# ilvC Ketol-acid reductoisomerase (NADP(+)) in Pseudomonas aeruginosa

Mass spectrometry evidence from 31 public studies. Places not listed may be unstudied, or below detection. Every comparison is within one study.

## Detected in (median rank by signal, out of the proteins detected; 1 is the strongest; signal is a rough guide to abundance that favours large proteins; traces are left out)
pellicle biofilm: no. 41 of 1800 (1 study)
cultured cells (Pseudomonas aeruginosa with Pseudomonas phage phiKZ): no. 110 of 3000 (2 studies, 97 to 120)
cultured cells: no. 110 of 2500 (22 studies, middle half 82 to 130)
intracellular in epithelial cells (Pseudomonas aeruginosa with Homo sapiens): no. 140 of 4200 (1 study)
cultured cells (Pseudomonas aeruginosa with Pseudomonas phage WCHPA-P1): no. 190 of 3400 (1 study)

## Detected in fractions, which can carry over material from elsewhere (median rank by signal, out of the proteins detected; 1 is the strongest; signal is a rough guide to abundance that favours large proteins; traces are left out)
cultured cells, extracellular vesicles: no. 62 of 1500 (2 studies, 45 to 78)
cultured cells, culture medium: no. 52 of 520 (2 studies, 23 to 82)
cultured cells, membranes: no. 170 of 3600 (1 study)
cultured cells, soluble fraction: no. 160 of 2200 (1 study)

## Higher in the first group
nutrient-replete growth vs 48 h nitrogen starvation, in Pseudomonas aeruginosa UCBPP-PA14 cells in MOPS minimal medium: 2.7-fold (n=4)

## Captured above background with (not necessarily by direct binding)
DXPS-ABP 1 adduct pull-down vs biotin control, in pull-downs from Pseudomonas aeruginosa PAO1 lysate with immobilized DXPS-ABP 1 adducts: 2.2-fold (n=3, technical repeats)